## Nucleoside diphosphate kinase (ndk) in Staphylococcus aureus

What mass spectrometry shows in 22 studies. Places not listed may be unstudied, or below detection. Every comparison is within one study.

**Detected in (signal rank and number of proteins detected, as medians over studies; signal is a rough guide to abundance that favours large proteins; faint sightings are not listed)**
• cultured cells | #230 of 1300 (21 studies, middle half 190 to 450)

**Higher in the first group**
• Staphylococcus aureus USA300 JE2 strains grown in Mueller-Hinton broth | monensin-resistant mutant 1 vs susceptible parent strain | 2.1x (n=2)
• Staphylococcus aureus USA300 JE2 strains grown in Mueller-Hinton broth | monensin-resistant mutant 2 vs susceptible parent strain | 3x (n=2)
• Staphylococcus aureus USA300 JE2 strains grown in Mueller-Hinton broth | monensin-resistant mutant 3 vs susceptible parent strain | 1.5x (n=2)
• Staphylococcus aureus USA300 JE2 strains grown in Mueller-Hinton broth | monensin-resistant mutant 4 vs susceptible parent strain | 2.1x (n=2)
• cells of Staphylococcus aureus USA300 LAC grown in TSB | 6 h vs 3 h of growth | 3.3x (n=4)
• cells of Staphylococcus aureus USA300 LAC grown in TSB | 16 h vs 3 h of growth | 4.9x (n=4)
• secreted proteins from Staphylococcus aureus USA300 LAC cultures grown in TSB | 6 h vs 3 h of growth | 2.2x (n=4)
• secreted proteins from Staphylococcus aureus USA300 LAC cultures grown in TSB | 16 h vs 3 h of growth | 7.8x (n=4)

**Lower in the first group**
• Staphylococcus aureus NCTC 8325 cultures in exponential growth phase | 3.13 µM I16 vs DMSO, exponential phase | 1.6x (n=3)
• Staphylococcus aureus USA300 LAC wild-type cells grown in TSB | 500 µM 2,2-dipyridyl (6 h) vs untreated | 3.7x (n=3)
• Staphylococcus aureus USA300 Lac (JE2) cells | 6 µM L15 (5 h) vs DMSO | 2.9x (n=4)
• Staphylococcus aureus JE2 (MRSA) cultures grown on agar | growth in milk vs growth on BHI | 39x (n=5)
• Staphylococcus aureus JE2 (MRSA) cultures grown on agar | growth in milk vs growth on bovine serum | 35x (n=5)
• Staphylococcus aureus NCTC 8325 bacteria adhered to 3D-printed Ti-6Al-4V ELI surfaces for 8 h | TiO2 nanotube surface vs plain 3D-printed titanium surface | 4.3x (n=3)